**Aedes aegypti 5565366 – Very long-chain specific acyl-CoA dehydrogenase, mitochondrial [Q17BX4]**

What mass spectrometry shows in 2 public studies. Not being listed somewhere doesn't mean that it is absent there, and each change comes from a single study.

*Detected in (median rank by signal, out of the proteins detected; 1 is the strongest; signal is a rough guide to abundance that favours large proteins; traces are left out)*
testis (Aedes aegypti with Wolbachia pipientis)  rank 82 of 2400 (1 study)
embryo (Aedes aegypti with Wolbachia pipientis)  rank 180 of 1000 (1 study)
midgut  rank 700 of 2900 (1 study)